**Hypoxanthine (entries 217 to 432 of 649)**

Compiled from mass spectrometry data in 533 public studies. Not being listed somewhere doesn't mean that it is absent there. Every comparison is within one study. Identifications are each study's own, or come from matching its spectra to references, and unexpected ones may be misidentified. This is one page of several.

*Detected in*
A375 cells (Homo sapiens)	1 study
A375-VR cells (Homo sapiens)	1 study
red blood cells (Homo sapiens with Babesia divergens)	1 study
MCF10A cells (Homo sapiens)	1 study
IMR-90 cells (Homo sapiens)	1 study
H1299 cells (Homo sapiens)	1 study
HEK293T cells (Homo sapiens)	1 study
clear cell renal cell carcinoma (Homo sapiens)	1 study
kidney (Homo sapiens)	1 study
right atrium (Homo sapiens)	1 study
right ventricle (Homo sapiens)	1 study
cerebral cortex (Homo sapiens)	1 study
lymphoblastoid cell lines (Homo sapiens)	1 study
iPSC-derived forebrain neurons (Homo sapiens)	1 study
iPSC-derived forebrain excitatory neurons (Homo sapiens)	1 study
NALM-6 cells (Homo sapiens)	1 study
PC-3 cells (Homo sapiens)	1 study
MDS-L cells (Homo sapiens)	1 study
SEM cells from CNS (Homo sapiens)	1 study
glioma stem cells (Homo sapiens)	1 study
liver (Macaca fascicularis)	1 study
blood serum (Macaca fascicularis)	1 study
hepatic portal vein serum (Macaca fascicularis)	1 study
blood plasma (Macaca mulatta)	1 study
pupa (Megachile rotundata)	1 study
brain (Mesocricetus auratus)	1 study
cecal contents (Mesocricetus auratus)	1 study
juvenile (Metacarcinus magister)	1 study
gut (Mus musculus)	1 study
epididymal white adipose tissue (Mus musculus)	1 study
intestine (Mus musculus)	1 study
hindbrain (Mus musculus)	1 study
induced pluripotent stem cells (Mus musculus)	1 study
embryonic stem cells (Mus musculus)	1 study
feces (Mus musculus with Bacteroides acidifaciens)	1 study
feces (Mus musculus with Clostridia)	1 study
glioblastoma neurospheres (Mus musculus)	1 study
placenta (Mus musculus)	1 study
nucleus accumbens (Mus musculus)	1 study
heart left ventricle (Mus musculus)	1 study
cecal contents (Mus musculus with Clostridioides difficile)	1 study
tumor interstitial fluid (Mus musculus)	1 study
cecal contents (Mus musculus with Clostridium sporogenes)	1 study
feces (Mus musculus with Clostridium sporogenes)	1 study
soft tissue sarcoma (Mus musculus)	1 study
intestinal organoids (Mus musculus)	1 study
cecal contents (Mus musculus with Bacteroides thetaiotaomicron with Clostridium sporogenes with Escherichia coli)	1 study
cecal contents (Mus musculus with Bacteroides thetaiotaomicron with Clostridium sporogenes with Escherichia coli with Clostridioides difficile)	1 study
feces (Mus musculus with Citrobacter portucalensis)	1 study
blood serum (Mus musculus with Bacteroides thetaiotaomicron with Collinsella aerofaciens with Eubacterium rectale with Parabacteroides distasonis with Edwardsiella tarda with Clostridium sporogenes)	1 study
blood serum (Mus musculus with Bacteroides thetaiotaomicron)	1 study
blood serum (Mus musculus with Clostridium sporogenes)	1 study
urine (Mus musculus with Bacteroides thetaiotaomicron)	1 study
urine (Mus musculus with Clostridium sporogenes)	1 study
cecal contents (Mus musculus with Citrobacter portucalensis)	1 study
blood serum (Mus musculus with Citrobacter portucalensis)	1 study
medulla (Mus musculus)	1 study
midbrain (Mus musculus)	1 study
olfactory bulb (Mus musculus)	1 study
pons (Mus musculus)	1 study
thalamus (Mus musculus)	1 study
basal ganglia (Mus musculus)	1 study
retinal pigment epithelium (Mus musculus)	1 study
CD4+ T cells (Mus musculus)	1 study
macrophages (Mus musculus with Homo sapiens)	1 study
peritoneal macrophages (Mus musculus with Homo sapiens)	1 study
duodenum (Mus musculus)	1 study
skeletal muscle (tibialis anterior) (Mus musculus)	1 study
skeletal muscle (upper arm) (Mus musculus)	1 study
4T1 cells (Mus musculus)	1 study
cecum (Mus musculus with Escherichia coli)	1 study
hematopoietic stem and progenitor cells (Mus musculus)	1 study
tumor-infiltrating neutrophils (Mus musculus)	1 study
cecum (Mus musculus with microbial community)	1 study
intestinal epithelial cells (Mus musculus)	1 study
Fh1fl/fl cells (Mus musculus)	1 study
Fh1-/- cells (Mus musculus)	1 study
kidney epithelial cells (Mus musculus)	1 study
subcutaneous adipose tissue (Mus musculus)	1 study
mesenchymal stem cells (Mus musculus)	1 study
spleen B cells (Mus musculus)	1 study
hypothalamus neurons (Mus musculus)	1 study
lung airways (Mus musculus)	1 study
tumor-associated myeloid cells (Mus musculus)	1 study
blood CD8+ T cells (Mus musculus)	1 study
cecal contents (Mus musculus with Eggerthella lenta)	1 study
large intestine contents (Mus musculus)	1 study
large intestine contents (Mus musculus with Eggerthella lenta)	1 study
small intestine contents (Mus musculus with Eggerthella lenta)	1 study
choroid plexus (Mus musculus)	1 study
dorsal root ganglion (Mus musculus)	1 study
cultured kidney cells (Mus musculus)	1 study
colon contents (Mus musculus)	1 study
HY19636 cells (Mus musculus)	1 study
MEL cells (Mus musculus)	1 study
erythroid progenitor cells (Mus musculus)	1 study
brainstem (Mus musculus)	1 study
small intestine (Mus musculus)	1 study
embryonic liver (Mus musculus)	1 study
embryonic cerebrospinal fluid (Mus musculus)	1 study
colon mucosa (Mus musculus)	1 study
extraocular muscle (Mus musculus)	1 study
quadriceps muscle (Mus musculus)	1 study
CAR-T cells (Mus musculus)	1 study
CD8 CAR-T cells (Mus musculus)	1 study
bladder (Mus musculus)	1 study
pancreas (Mus musculus)	1 study
thymus (Mus musculus)	1 study
tongue (Mus musculus)	1 study
microglia (Mus musculus)	1 study
white adipose tissue (Mus musculus)	1 study
amygdala (Mus musculus)	1 study
bone marrow-derived macrophages (Mus musculus with Escherichia coli)	1 study
Pfa1 cells (Mus musculus)	1 study
extensor digitorum longus muscle (Mus musculus)	1 study
soleus muscle (Mus musculus)	1 study
lung tumor-derived cell lines (Mus musculus)	1 study
MPNST cell lines (Mus musculus)	1 study
HY15549 cells (Mus musculus)	1 study
astrocytes (Mus musculus)	1 study
small cell lung cancer cells (Mus musculus)	1 study
T cells (Mus musculus)	1 study
splenic Tfh cells (Mus musculus)	1 study
skeletal muscle (Oryctolagus cuniculus)	1 study
rumen fluid (Ovis aries)	1 study
cultured cells (Phaeodactylum tricornutum)	1 study
fruit (Phoenix dactylifera)	1 study
cultured cells (Plasmodium falciparum)	1 study
infected red blood cells (Plasmodium falciparum)	1 study
cultured cells (Porphyromonas gingivalis)	1 study
cultured cells (Prochlorococcus marinus with Prochlorococcus phage P-SSP7)	1 study
hypothalamus (Rattus norvegicus)	1 study
duodenum (Rattus norvegicus)	1 study
ileum (Rattus norvegicus)	1 study
amniotic fluid (Rattus norvegicus)	1 study
retina (Rattus norvegicus)	1 study
renal medulla (Rattus norvegicus)	1 study
blood serum (Rattus norvegicus)	1 study
H9c2 cells (Rattus norvegicus)	1 study
esophageal epithelium (Rattus norvegicus)	1 study
gastrocnemius muscle (Rattus norvegicus)	1 study
white adipose tissue (Rattus norvegicus)	1 study
kidney (Rattus norvegicus)	1 study
lung (Rattus norvegicus)	1 study
brown adipose tissue (Rattus norvegicus)	1 study
cerebrospinal fluid (Rattus norvegicus)	1 study
cerebral cortex (Rattus norvegicus)	1 study
cultured cells (Salmonella enterica subsp. enterica serovar Typhimurium)	1 study
blood plasma (Sorex araneus)	1 study
cultured cells (Streptococcus gordonii)	1 study
cultured cells (Streptococcus oralis)	1 study
feces (Sus scrofa)	1 study
feces (Sus scrofa with Escherichia coli)	1 study
blood plasma (Tamiasciurus hudsonicus)	1 study
cultured cells (Toxoplasma gondii)	1 study
tachyzoites (Toxoplasma gondii)	1 study
bradyzoite tissue cysts (Toxoplasma gondii)	1 study
cultured cells (Trypanosoma brucei brucei)	1 study
cultured cells (Veillonella parvula)	1 study
cultured cells (Vibrio cholerae)	1 study
V1 blastomere of 8-cell embryo (Xenopus laevis)	1 study
tadpole (Xenopus tropicalis)	1 study
tail (Xenopus tropicalis)	1 study
whole tadpole (Xenopus tropicalis)	1 study
leaf (Zea mays)	1 study
endosperm (Zea mays)	1 study
gut (microbial community with Mus musculus)	1 study
small intestine contents (microbial community with Mus musculus)	1 study
cecal contents (microbial community with Mus musculus)	1 study
stromatolite mat (microbial community)	1 study
dental plaque (microbial community with Homo sapiens)	1 study
feces (microbial community with Canis lupus familiaris)	1 study
lake water (microbial community)	1 study
open ocean seawater (microbial community)	1 study
coastal seawater (microbial community)	1 study
seawater (microbial community)	1 study
sea ice (microbial community)	1 study
cultured cells (microbial community)	1 study
surface seawater (microbial community)	1 study
deep chlorophyll maximum (microbial community)	1 study

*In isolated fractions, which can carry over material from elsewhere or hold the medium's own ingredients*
culture medium (Mus musculus)	3 studies
cultured cells, culture medium (Escherichia coli)	2 studies
culture medium (Homo sapiens)	2 studies
cultured cells, culture medium (Acutalibacter muris)	1 study
cultured cells, culture medium (Akkermansia muciniphila)	1 study
egg, polar extract (Apis mellifera)	1 study
cultured cells, culture medium (Bifidobacterium animalis)	1 study
cultured cells, culture medium (Clostridium innocuum)	1 study
cultured cells, culture medium (Eggerthella lenta)	1 study
cultured cells, culture medium (Enterococcus faecalis)	1 study
cultured cells, ethyl acetate extract of culture broth (Escherichia coli)	1 study
cultured cells, culture medium (Flavonifractor plautii)	1 study
oral keratinocytes, culture medium (Homo sapiens)	1 study
BeWo cells, culture medium (Homo sapiens)	1 study
HT-29 cells, culture medium (Homo sapiens)	1 study
Caco-2 cells, culture medium (Homo sapiens)	1 study
cardiac fibroblasts, culture medium (Homo sapiens)	1 study
CAR-T cells, culture medium (Homo sapiens)	1 study
erythrocyte culture medium, culture medium (Homo sapiens)	1 study
erythrocyte culture medium, culture medium (Homo sapiens with Babesia divergens)	1 study
lymphoblastoid cell lines, culture medium (Homo sapiens)	1 study
cultured cells, culture medium (Limosilactobacillus reuteri)	1 study
cultured cells, culture medium (Muribaculum intestinale)	1 study
skeletal muscle, mitochondrial matrix (Mus musculus)	1 study
skeletal muscle, extramitochondrial buffer (Mus musculus)	1 study
skeletal muscle, mitochondria (Mus musculus)	1 study
heart interstitial fluid, interstitial fluid (Mus musculus)	1 study
kidney interstitial fluid, interstitial fluid (Mus musculus)	1 study
liver interstitial fluid, interstitial fluid (Mus musculus)	1 study
lung interstitial fluid, interstitial fluid (Mus musculus)	1 study
mesenchymal stem cells, cytosol (Mus musculus)	1 study
mesenchymal stem cells, mitochondria (Mus musculus)	1 study
HEC-1-A cells, culture medium (Streptococcus pyogenes with Homo sapiens)	1 study
cultured cells, culture medium (Turicimonas muris)	1 study
cultured cells, culture medium (Veillonella parvula)	1 study
reactor water, culture medium (microbial community)	1 study